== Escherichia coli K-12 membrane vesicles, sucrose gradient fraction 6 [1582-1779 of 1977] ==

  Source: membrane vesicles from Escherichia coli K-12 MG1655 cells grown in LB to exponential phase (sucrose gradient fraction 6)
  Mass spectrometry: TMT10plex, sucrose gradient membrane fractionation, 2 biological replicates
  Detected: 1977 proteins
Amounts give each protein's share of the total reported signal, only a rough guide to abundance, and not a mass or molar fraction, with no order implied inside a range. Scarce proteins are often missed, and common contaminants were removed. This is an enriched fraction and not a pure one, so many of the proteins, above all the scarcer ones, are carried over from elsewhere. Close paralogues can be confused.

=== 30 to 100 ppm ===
abpB [P52126]; acs [P27550]; aegA [P37127]; amn [P0AE12]; araC [P0A9E0]: annotated in: cytoplasm; araJ [P23910]: annotated in: cell inner membrane; argR [P0A6D0]: annotated in: cytoplasm; arnC [P77757]: annotated in: cell inner membrane; aroC [P12008]; bcsA [P37653]: annotated in: cell inner membrane; bdcR [P39334]; bioD2 [P0A6E9]: annotated in: cytoplasm; ccmA [P33931]: annotated in: cell inner membrane; cecR [P0ACU0]: annotated in: cytoplasm; clpS [P0A8Q6]; cmoM [P36566]; cobB [P75960]: annotated in: cytoplasm; creB [P08368]: annotated in: cytoplasm; cspA [P0A9X9]: annotated in: cytoplasm; cusA [P38054]: annotated in: cell inner membrane; cysQ [P22255]: annotated in: cell inner membrane; dapA [P0A6L2]: annotated in: cytoplasm; dapB [P04036]: annotated in: cytoplasm; dcuR [P0AD01]: annotated in: cytoplasm; def [P0A6K3]; dmsD [P69853]: annotated in: cell inner membrane and cytoplasm; dsbC [P0AEG6]: annotated in: periplasm; dusB [P0ABT5]; entB [P0ADI4]: annotated in: cytoplasm.
epmB [P39280]; fabD [P0AAI9]; fadA [P21151]: annotated in: cytoplasm; fadM [P77712]; feoA [P0AEL3]: annotated in: cytoplasm; fepD [P23876]: annotated in: cell inner membrane; fhuB [P06972]: annotated in: cell inner membrane; fklB [P0A9L3]: annotated in: cytoplasm and periplasm; frmB [P51025]; ftsB [P0A6S5]: annotated in: cell inner membrane; fucK [P11553]; gabD [P25526]; gadA [P69908]; gadE [P63204]; gdhA [P00370]; glsA2 [P0A6W0]; gluQ [P27305]; gpr [Q46851]; greA [P0A6W5]; gstA [P0A9D2]: annotated in: cytoplasm; gudP [Q46916]: annotated in: cell inner membrane; gutM [P15081]; hemB [P0ACB2]; hmp [P24232]: annotated in: cytoplasm; hrpB [P37024]; hslO [P0A6Y5]: annotated in: cytoplasm; hslR [P0ACG8]; ibpB [P0C058]: annotated in: cytoplasm; ilvE [P0AB80].
ilvI [P00893]; kdpE [P21866]: annotated in: cytoplasm; kefG [P0A756]: annotated in: cell inner membrane; lacZ [P00722]; leuE [P76249]: annotated in: cell inner membrane; lexA [P0A7C2]; lgoR [P39399]; lipB [P60720]: annotated in: cytoplasm; lit [P11072]: annotated in: cell membrane; lpxA [P0A722]: annotated in: cytoplasm; lpxP [P0ACV2]: annotated in: cell inner membrane; matP [P0A8N0]: annotated in: cytoplasm; melA [P06720]; mlaB [P64602]: annotated in: cytoplasm; mltF [P0AGC5]: annotated in: cell outer membrane; moaC [P0A738]; msrQ [P76343]: annotated in: cell inner membrane; mtlD [P09424]; mukE [P22524]: annotated in: cytoplasm and nucleoid; murB [P08373]: annotated in: cytoplasm; nanM [P39371]: annotated in: periplasm; nanY [P39353]; napG [P0AAL3]: annotated in: periplasm; nfo [P0A6C1]; nfuA [P63020]; nrdR [P0A8D0]; pdeR [P77334]; pdxA [P19624]: annotated in: cytoplasm; phnO [P16691].
plsY [P60782]: annotated in: cell inner membrane; pnuC [P0AFK2]: annotated in: cell inner membrane; potD [P0AFK9]: annotated in: periplasm; potG [P31134]: annotated in: cell inner membrane; ppiC [P0A9L5]: annotated in: cytoplasm; psuT [P33024]: annotated in: cell inner membrane; ptsA [P32670]: annotated in: cytoplasm; purU [P37051]; pyrB [P0A786]; qorA [P28304]; recG [P24230]; recN [P05824]: annotated in: cytoplasm; recT [P33228]; rimK [P0C0U4]; rimM [P0A7X6]: annotated in: cytoplasm; rlmM [P0ADR6]: annotated in: cytoplasm; rluD [P33643]: annotated in: cytoplasm; rng [P0A9J0]: annotated in: cytoplasm and cell inner membrane; rpmE [P0A7M9]; rpmI [P0A7Q1]; rsmB [P36929]: annotated in: cytoplasm; rsmD [P0ADX9]; rssA [P0AFR0]; ruvA [P0A809]: annotated in: cytoplasm; sbcD [P0AG76]; selA [P0A821]: annotated in: cytoplasm; sgcC [P39365]: annotated in: cell inner membrane; syd [P0A8U0]: annotated in: cell inner membrane; tadA [P68398].
tas [P0A9T4]; tatC [P69423]: annotated in: cell inner membrane; tcyJ [P0AEM9]: annotated in: periplasm; tdcF [P0AGL2]; tesB [P0AGG2]; thiD [P76422]; tilS [P52097]: annotated in: cytoplasm; trkG [P23849]: annotated in: cell inner membrane; trmB [P0A8I5]; truA [P07649]; truB [P60340]; truD [Q57261]; trxB [P0A9P4]: annotated in: cytoplasm; tus [P16525]: annotated in: cytoplasm; uhpA [P0AGA6]: annotated in: cytoplasm; usg [P08390]; uxuA [P24215]; wecH [P37669]: annotated in: cell inner membrane; yaaJ [P30143]: annotated in: cell inner membrane; yagE [P75682]: annotated in: cytoplasm; yagF [P77596]; yagG [P75683]: annotated in: cell inner membrane; yajD [P0AAQ2]; ybcJ [P0AAS7]; ybhM [P75769]: annotated in: cell membrane; ybjD [P75828]; ycdY [P75915]; yceD [P0AB28]; ycfH [P0AFQ7].
ydcF [P34209]; yddA [P31826]: annotated in: cell inner membrane; ydeE [P31126]: annotated in: cell inner membrane; ydeM [P76134]; ydfO [P76156]; ydjF [P77721]; yebC [P0A8A0]: annotated in: cytoplasm; yeeN [P0A8A2]: annotated in: cytoplasm; yeeR [P76361]: annotated in: cell inner membrane; yehX [P33360]; yehY [P33361]: annotated in: cell inner membrane; yeiP [P0A6N8]; yffS [P76550]; yfgG [P64545]: annotated in: cell inner membrane; yfgH [P65290]: annotated in: cell membrane; yfiE [P33634]; ygcG [P55140]: annotated in: cell membrane; ygcN [Q46904]; yghU [Q46845]; ygjV [P42603]: annotated in: cell inner membrane; yhhA [P0ADX7]; yidD [P0A8C8]: annotated in: cell inner membrane; yigI [P0ADP2]: annotated in: cytoplasm; yigL [P27848]; yihF [P32128]; yihG [P32129]: annotated in: cell inner membrane; yihI [P0A8H6]; yihN [P32135]: annotated in: cell inner membrane; yihX [P0A8Y3].
yjeH [P39277]: annotated in: cell inner membrane; yjgM [P39337]; yjhI [P39360]; yjjP [P0ADD5]: annotated in: cell inner membrane; yneE [P76146]: annotated in: cell membrane; ynjD [P76909]; ynjF [P76226]: annotated in: cell inner membrane; yohF [P33368]; ypfN [Q2EET2]: annotated in: cell membrane; yqjF [P42619]: annotated in: cell inner membrane; ytfP [P0AE48].

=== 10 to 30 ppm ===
argA [P0A6C5]: annotated in: cytoplasm; fepB [P0AEL6]: annotated in: periplasm; gabT [P22256]; garL [P23522]; hcp [P75825]: annotated in: cytoplasm; rarD [P27844]: annotated in: cell inner membrane; rlmB [P63177]: annotated in: cytoplasm; rseA [P0AFX7]: annotated in: cell inner membrane; smrA [P76053]; ubiH [P25534]: annotated in: cytoplasm; ybhL [P0AAC4]: annotated in: cell inner membrane; yieP [P31475]; yigB [P0ADP0].